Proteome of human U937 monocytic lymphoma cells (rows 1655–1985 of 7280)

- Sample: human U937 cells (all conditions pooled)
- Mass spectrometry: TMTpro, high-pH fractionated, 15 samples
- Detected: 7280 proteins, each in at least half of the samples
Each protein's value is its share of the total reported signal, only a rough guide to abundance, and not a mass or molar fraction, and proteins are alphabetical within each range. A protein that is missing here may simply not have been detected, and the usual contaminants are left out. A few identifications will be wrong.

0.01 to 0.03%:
- Alanine--tRNA ligase, mitochondrial (AARS2)
- L-aminoadipate-semialdehyde dehydrogenase-phosphopantetheinyl transferase (AASDHPPT)
- ATP-binding cassette sub-family D member 3 (ABCD3)
- Golgi resident protein GCP60 (ACBD3)
- Alpha-adducin (ADD1)
- S-adenosylhomocysteine hydrolase-like protein 1 (AHCYL1)
- Succinate-semialdehyde dehydrogenase, mitochondrial (ALDH5A1)
- AMP deaminase 2 (AMPD2)
- Rabankyrin-5 (ANKFY1)
- AP-1 complex subunit beta-1 (AP1B1)
- ADP-ribosylation factor 4 (ARF4)
- Actin-related protein 2/3 complex subunit 3 (ARPC3)
- Actin-related protein 2/3 complex subunit 5-like protein (ARPC5L)
- Beta-arrestin-1 (ARRB1)
- Probable bifunctional dTTP/UTP pyrophosphatase/methyltransferase protein (ASMTL)
- ATPase family AAA domain-containing protein 3A (ATAD3A)
- Ubiquitin-like modifier-activating enzyme ATG7 (ATG7)
- ATP synthase F(0) complex subunit C1, mitochondrial (ATP5MC1)
- Bromodomain adjacent to zinc finger domain protein 2A (BAZ2A)
- Branched-chain-amino-acid aminotransferase, mitochondrial (BCAT2)
- Bridging integrator 2 (BIN2)
- Leydig cell tumor 10 kDa protein homolog (C19orf53)
- Calcium-binding and coiled-coil domain-containing protein 2 (CALCOCO2)
- E3 ubiquitin-protein ligase CBL (CBL)
- Coiled-coil domain-containing protein 22 (CCDC22)
- Coiled-coil domain-containing protein 25 (CCDC25)
- Coiled-coil domain-containing protein 93 (CCDC93)
- Cyclin-dependent kinase 13 (CDK13)
- CDK5 regulatory subunit-associated protein 3 (CDK5RAP3)
- CDKN2A-interacting protein (CDKN2AIP)
- CUGBP Elav-like family member 2 (CELF2)
- Centrosomal protein of 55 kDa (CEP55)
- CGG triplet repeat-binding protein 1 (CGGBP1)
- Chromatin assembly factor 1 subunit B (CHAF1B)
- Chromodomain-helicase-DNA-binding protein 3 (CHD3)
- CAP-Gly domain-containing linker protein 2 (CLIP2)
- Putative lipid scramblase CLPTM1 (CLPTM1)
- Clathrin light chain B (CLTB)
- N-acylneuraminate cytidylyltransferase (CMAS)
- UMP-CMP kinase (CMPK1)
- CCR4-NOT transcription complex subunit 10 (CNOT10)
- Coilin (COIL)
- Catechol O-methyltransferase (COMT)
- COP9 signalosome complex subunit 5 (COPS5)
- Cytochrome c oxidase subunit 6B1 (COX6B1)
- Copine-1 (CPNE1)
- Oxygen-dependent coproporphyrinogen-III oxidase, mitochondrial (CPOX)
- Cleavage and polyadenylation specificity factor subunit 2 (CPSF2)
- Cleavage and polyadenylation specificity factor subunit 7 (CPSF7)
- Crk-like protein (CRKL)
- Very large A-kinase anchor protein (CRYBG3)
- Quinone oxidoreductase-like protein 1 (CRYZL1)
- Casein kinase II subunit alpha' (CSNK2A2)
- Casein kinase II subunit beta (CSNK2B)
- CWF19-like protein 1 (CWF19L1)
- Cytoplasmic FMR1-interacting protein 1 (CYFIP1)
- CXXC motif containing zinc binding protein (CZIB)
- Death-associated protein 1 (DAP)
- Probable ATP-dependent RNA helicase DDX20 (DDX20)
- Spliceosome RNA helicase DDX39B (DDX39B)
- Probable ATP-dependent RNA helicase DDX56 (DDX56)
- Deoxyribose-phosphate aldolase (DERA)
- Dihydrofolate reductase (DHFR)
- Deoxyhypusine synthase (DHPS)
- Dehydrogenase/reductase SDR family member 7 (DHRS7)
- Probable ATP-dependent RNA helicase DHX37 (DHX37)
- Pre-mRNA-splicing factor ATP-dependent RNA helicase PRP16 (DHX38)
- Dimethyladenosine transferase (DIMT1)
- Disks large homolog 1 (DLG1)
- DnaJ homolog subfamily C member 11 (DNAJC11)
- DNA (cytosine-5)-methyltransferase 3A (DNMT3A)
- Zinc finger protein ubi-d4 (DPF2)
- Translation initiation factor eIF2B subunit delta (EIF2B4)
- Eukaryotic translation initiation factor 3 subunit K (EIF3K)
- Eukaryotic initiation factor 4A-II (EIF4A2)
- Eukaryotic translation initiation factor 4E (EIF4E)
- Elongin-B (ELOB)
- Elongator complex protein 2 (ELP2)
- Echinoderm microtubule-associated protein-like 3 (EML3)
- E1A-binding protein p400 (EP400)
- Protein 4.1 (EPB41)
- Erlin-1 (ERLIN1)
- Endoplasmic reticulum metallopeptidase 1 (ERMP1)
- ESF1 homolog (ESF1)
- Protein FAM107B (FAM107B)
- Protein FAM136A (FAM136A)
- F-BAR domain only protein 1 (FCHO1)
- Farnesyl pyrophosphate synthase (FDPS)
- Flotillin-1 (FLOT1)
- Formin-binding protein 4 (FNBP4)
- Plasma alpha-L-fucosidase (FUCA2)
- UAP56-interacting factor (FYTTD1)
- Ras GTPase-activating protein-binding protein 2 (G3BP2)
- GA-binding protein alpha chain (GABPA)
- Glutamine amidotransferase-like class 1 domain-containing protein 3B, mitochondrial (GATD3B)
- Rab GDP dissociation inhibitor alpha (GDI1)
- Glutaminase kidney isoform, mitochondrial (GLS)
- GDP-mannose 4,6 dehydratase (GMDS)
- Guanine nucleotide-binding protein-like 1 (GNL1)
- G patch domain-containing protein 4 (GPATCH4)
- G patch domain-containing protein 8 (GPATCH8)
- Glycerol-3-phosphate dehydrogenase 1-like protein (GPD1L)
- G-rich sequence factor 1 (GRSF1)
- Transcription initiation factor IIB (GTF2B)
- Transcription initiation factor IIE subunit beta (GTF2E2)
- General transcription factor 3C polypeptide 4 (GTF3C4)
- General transcription factor 3C polypeptide 5 (GTF3C5)
- GTP-binding protein 1 (GTPBP1)
- Glycogenin-1 (GYG1)
- Histone acetyltransferase type B catalytic subunit (HAT1)
- Heme-binding protein 1 (HEBP1)
- Beta-hexosaminidase subunit alpha (HEXA)
- 3-hydroxyisobutyryl-CoA hydrolase, mitochondrial (HIBCH)
- Hydroxysteroid dehydrogenase-like protein 2 (HSDL2)
- Insulin-like growth factor 2 mRNA-binding protein 2 (IGF2BP2)
- Inner centromere protein (INCENP)
- Integrator complex subunit 13 (INTS13)
- Isochorismatase domain-containing protein 1 (ISOC1)
- Intersectin-1 (ITSN1)
- Tyrosine-protein kinase JAK1 (JAK1)
- Lysine-specific demethylase 5C (KDM5C)
- Kinesin-like protein KIF1B (KIF1B)
- Kinesin-like protein KIF22 (KIF22)
- Kinesin-like protein KIF23 (KIF23)
- Ribosomal biogenesis protein LAS1L (LAS1L)
- Inner nuclear membrane protein Man1 (LEMD3)
- Leukocyte receptor cluster member 8 (LENG8)
- Vesicular integral-membrane protein VIP36 (LMAN2)
- Lanosterol synthase (LSS)
- Dolichyl-diphosphooligosaccharide--protein glycosyltransferase subunit MAGT1 (MAGT1)
- Microtubule-associated protein 1S (MAP1S)
- Dual specificity mitogen-activated protein kinase kinase 1 (MAP2K1)
- Dual specificity mitogen-activated protein kinase kinase 2 (MAP2K2)
- Mitogen-activated protein kinase kinase kinase 4 (MAP3K4)
- Malignant T-cell-amplified sequence 1 (MCTS1)
- Mediator of RNA polymerase II transcription subunit 1 (MED1)
- Mediator of RNA polymerase II transcription subunit 16 (MED16)
- LRP chaperone MESD (MESD)
- Microfibrillar-associated protein 1 (MFAP1)
- Mis18-binding protein 1 (MIS18BP1)
- E3 ubiquitin-protein ligase makorin-2 (MKRN2)
- DNA mismatch repair protein Mlh1 (MLH1)
- Mixed lineage kinase domain-like protein (MLKL)
- Protein MON2 homolog (MON2)
- Helicase MOV-10 (MOV10)
- M-phase phosphoprotein 8 (MPHOSPH8)
- 3-mercaptopyruvate sulfurtransferase (MPST)
- Large ribosomal subunit protein uL11m (MRPL11)
- Large ribosomal subunit protein uL15m (MRPL15)
- Large ribosomal subunit protein bL19m (MRPL19)
- Large ribosomal subunit protein mL62 (MRPL58)
- Small ribosomal subunit protein uS5m (MRPS5)
- DNA mismatch repair protein Msh3 (MSH3)
- Bifunctional methylenetetrahydrofolate dehydrogenase/cyclohydrolase, mitochondrial (MTHFD2)
- Poly(A) RNA polymerase, mitochondrial (MTPAP)
- Myotrophin (MTPN)
- Myeloid-derived growth factor (MYDGF)
- Myoferlin (MYOF)
- Alpha-soluble NSF attachment protein (NAPA)
- Nicotinate phosphoribosyltransferase (NAPRT)
- Condensin-2 complex subunit G2 (NCAPG2)
- NADH dehydrogenase [ubiquinone] iron-sulfur protein 2, mitochondrial (NDUFS2)
- NADH dehydrogenase [ubiquinone] iron-sulfur protein 3, mitochondrial (NDUFS3)
- NADH dehydrogenase [ubiquinone] flavoprotein 1, mitochondrial (NDUFV1)
- E3 ubiquitin-protein ligase NEDD4 (NEDD4)
- Negative elongation factor B (NELFB)
- Negative elongation factor E (NELFE)
- Protein Niban 1 (NIBAN1)
- Protein NipSnap homolog 2 (NIPSNAP2)
- 60S ribosomal export protein NMD3 (NMD3)
- Nucleolar protein 10 (NOL10)
- Nucleolar protein 16 (NOP16)
- NPC intracellular cholesterol transporter 2 (NPC2)
- Nuclear pore complex protein Nup85 (NUP85)
- ORC ubiquitin ligase 1 (OBI1)
- OCIA domain-containing protein 1 (OCIAD1)
- Inositol polyphosphate 5-phosphatase OCRL (OCRL)
- Origin recognition complex subunit 3 (ORC3)
- Deubiquitinase OTUD6B (OTUD6B)
- Serine/threonine-protein kinase OSR1 (OXSR1)
- 4'-phosphopantetheine phosphatase (PANK4)
- Poly(A)-specific ribonuclease PARN (PARN)
- Protein PAT1 homolog 1 (PATL1)
- Pyruvate carboxylase, mitochondrial (PC)
- Ethanolamine-phosphate cytidylyltransferase (PCYT2)
- Programmed cell death protein 10 (PDCD10)
- Phosducin-like protein 3 (PDCL3)
- 2',5'-phosphodiesterase 12 (PDE12)
- PDZ and LIM domain protein 5 (PDLIM5)
- Prefoldin subunit 1 (PFDN1)
- Prefoldin subunit 5 (PFDN5)
- Serine/threonine-protein phosphatase PGAM5, mitochondrial (PGAM5)
- Phosphoinositide 3-kinase adapter protein 1 (PIK3AP1)
- Phosphoinositide 3-kinase regulatory subunit 4 (PIK3R4)
- Pirin (PIR)
- Serine/threonine-protein kinase PLK1 (PLK1)
- Protein O-glucosyltransferase 1 (POGLUT1)
- Protein O-glucosyltransferase 3 (POGLUT3)
- Pogo transposable element with ZNF domain (POGZ)
- DNA-directed RNA polymerase I subunit RPA49 (POLR1E)
- Liprin-beta-1 (PPFIBP1)
- Peptidyl-prolyl cis-trans isomerase-like 4 (PPIL4)
- Protein phosphatase methylesterase 1 (PPME1)
- Protein phosphatase 1 regulatory subunit 21 (PPP1R21)
- Neurabin-2 (PPP1R9B)
- Serine/threonine-protein phosphatase 2A 55 kDa regulatory subunit B alpha isoform (PPP2R2A)
- Calcineurin subunit B type 1 (PPP3R1)
- Serine/threonine-protein phosphatase 4 regulatory subunit 1 (PPP4R1)
- Serine/threonine-protein phosphatase 4 regulatory subunit 3A (PPP4R3A)
- Serine/threonine-protein phosphatase 6 catalytic subunit (PPP6C)
- Serine/threonine-protein phosphatase 6 regulatory subunit 1 (PPP6R1)
- Palmitoyl-protein thioesterase 1 (PPT1)
- Peroxiredoxin-4 (PRDX4)
- DNA primase small subunit (PRIM1)
- 5'-AMP-activated protein kinase subunit gamma-1 (PRKAG1)
- Proteasome subunit beta type-1 (PSMB1)
- Proteasome subunit beta type-3 (PSMB3)
- Proteasome subunit beta type-5 (PSMB5)
- Proteasome subunit beta type-7 (PSMB7)
- Proteasome subunit beta type-8 (PSMB8)
- 26S proteasome non-ATPase regulatory subunit 10 (PSMD10)
- 26S proteasome non-ATPase regulatory subunit 5 (PSMD5)
- 26S proteasome non-ATPase regulatory subunit 7 (PSMD7)
- Proteasome activator complex subunit 4 (PSME4)
- Proline-serine-threonine phosphatase-interacting protein 1 (PSTPIP1)
- Small ribosomal subunit protein mS39 (PTCD3)
- Tyrosine-protein phosphatase non-receptor type 12 (PTPN12)
- Tyrosine-protein phosphatase non-receptor type 2 (PTPN2)
- Tyrosine-protein phosphatase non-receptor type 23 (PTPN23)
- Pumilio homolog 1 (PUM1)
- Pseudouridylate synthase 7 homolog (PUS7)
- Paxillin (PXN)
- KH domain-containing RNA-binding protein QKI (QKI)
- Ras-related protein Rab-14 (RAB14)
- Ras-related protein Rab-2A (RAB2A)
- Ras-related protein Rab-44 (RAB44)
- Rab GTPase-activating protein 1 (RABGAP1)
- Ribonucleoprotein PTB-binding 1 (RAVER1)
- Histone-binding protein RBBP7 (RBBP7)
- RNA-binding protein 15 (RBM15)
- Probable RNA-binding protein 19 (RBM19)
- RNA-binding protein 34 (RBM34)
- Recombining binding protein suppressor of hairless (RBPJ)
- Reticulocalbin-1 (RCN1)
- RalBP1-associated Eps domain-containing protein 1 (REPS1)
- Replication factor C subunit 3 (RFC3)
- Raftlin (RFTN1)
- Regulator of microtubule dynamics protein 1 (RMDN1)
- Replication protein A 32 kDa subunit (RPA2)
- Large ribosomal subunit protein eL22 (RPL22)
- Large ribosomal subunit protein eL42 (RPL36A)
- Large ribosomal subunit protein eL43 (RPL37A)
- Small ribosomal subunit protein eS26 (RPS26)
- Ribosomal protein S6 kinase alpha-3 (RPS6KA3)
- Lysine-specific demethylase RSBN1L (RSBN1L)
- Replication termination factor 2 (RTF2)
- Protein SAAL1 (SAAL1)
- Sacsin (SACS)
- SR-related and CTD-associated factor 4 (SCAF4)
- SR-related and CTD-associated factor 8 (SCAF8)
- Stearoyl-CoA desaturase (SCD)
- Sec1 family domain-containing protein 1 (SCFD1)
- Retinoid-inducible serine carboxypeptidase (SCPEP1)
- Protein SDA1 homolog (SDAD1)
- 45 kDa calcium-binding protein (SDF4)
- Protein transport protein Sec23A (SEC23A)
- Protein transport protein Sec23B (SEC23B)
- Splicing factor, suppressor of white-apricot homolog (SFSWAP)
- Sideroflexin-1 (SFXN1)
- SH3 domain-binding glutamic acid-rich-like protein 3 (SH3BGRL3)
- Tyrosine-protein phosphatase non-receptor type substrate 1 (SIRPA)
- Structural maintenance of chromosomes protein 6 (SMC6)
- Synaptosomal-associated protein 29 (SNAP29)
- Sorbitol dehydrogenase (SORD)
- Serine palmitoyltransferase 1 (SPTLC1)
- Serine palmitoyltransferase 2 (SPTLC2)
- SLIT-ROBO Rho GTPase-activating protein 2 (SRGAP2)
- Serine/arginine-rich splicing factor 10 (SRSF10)
- Serine/arginine-rich splicing factor 5 (SRSF5)
- STAM-binding protein (STAMBP)
- Serine/threonine-protein kinase 26 (STK26)
- Stomatin-like protein 2, mitochondrial (STOML2)
- E3 ubiquitin-protein ligase CHIP (STUB1)
- Syntaxin-binding protein 1 (STXBP1)
- ATP-dependent RNA helicase SUPV3L1, mitochondrial (SUPV3L1)
- Transforming acidic coiled-coil-containing protein 1 (TACC1)
- Tax1-binding protein 1 (TAX1BP1)
- TBC1 domain family member 1 (TBC1D1)
- TBC1 domain family member 15 (TBC1D15)
- Thromboxane-A synthase (TBXAS1)
- Very-long-chain enoyl-CoA reductase (TECR)
- Protein TFG (TFG)
- THO complex subunit 5 (THOC5)
- tRNA (guanine(6)-N(2))-methyltransferase THUMP3 (THUMPD3)
- Triokinase/FMN cyclase (TKFC)
- Talin-2 (TLN2)
- Transmembrane protein 43 (TMEM43)
- TATA element modulatory factor (TMF1)
- Thioredoxin-related transmembrane protein 2 (TMX2)
- 182 kDa tankyrase-1-binding protein (TNKS1BP1)
- Mitochondrial import receptor subunit TOM40 homolog (TOMM40)
- Tropomyosin alpha-3 chain (TPM3)
- Tropomyosin alpha-4 chain (TPM4)
- Transformer-2 protein homolog beta (TRA2B)
- Activating signal cointegrator 1 (TRIP4)
- Translin (TSN)
- Tetratricopeptide repeat protein 27 (TTC27)
- Tetratricopeptide repeat protein 4 (TTC4)
- Dual specificity protein kinase TTK (TTK)
- Gamma-tubulin complex component 2 (TUBGCP2)
- Twinfilin-1 (TWF1)
- Gamma-taxilin (TXLNG)
- SUMO-conjugating enzyme UBC9 (UBE2I)
- Ubiquitin conjugation factor E4 B (UBE4B)
- UBX domain-containing protein 1 (UBXN1)
- Ubiquitin carboxyl-terminal hydrolase isozyme L3 (UCHL3)
- Ubiquitin carboxyl-terminal hydrolase isozyme L5 (UCHL5)
- Ubiquitin carboxyl-terminal hydrolase 16 (USP16)
- U3 small nucleolar RNA-associated protein 18 homolog (UTP18)
- U3 small nucleolar RNA-associated protein 6 homolog (UTP6)
- Vacuolar protein sorting-associated protein 11 homolog (VPS11)
- VPS35 endosomal protein-sorting factor-like (VPS35L)
- Vacuolar protein sorting-associated protein VTA1 homolog (VTA1)
- von Willebrand factor A domain-containing protein 8 (VWA8)
- WD repeat-containing protein 76 (WDR76)
- DNA repair protein XRCC4 (XRCC4)
- Synaptobrevin homolog YKT6 (YKT6)
- Transcriptional repressor protein YY1 (YY1)
- Zinc finger CCCH domain-containing protein 13 (ZC3H13)
- Zinc finger CCCH domain-containing protein 14 (ZC3H14)
- CAAX prenyl protease 1 homolog (ZMPSTE24)